Las1l (LAS1-like protein) in Cricetulus griseus

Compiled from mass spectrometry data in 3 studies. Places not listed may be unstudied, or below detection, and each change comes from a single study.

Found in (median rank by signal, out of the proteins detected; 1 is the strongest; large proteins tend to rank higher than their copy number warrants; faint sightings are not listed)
CHO-K1GS cells  rank 610 of 4700 (1 study)
CHO-K1 cells  rank 1600 of 4400 (3 studies, 1500 to 1800)

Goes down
non-antibody-producing CHO-K1GS cells grown in shake-flask culture; stationary phase (168 h) vs exponential growth phase (96 h): 1.5-fold (n=4)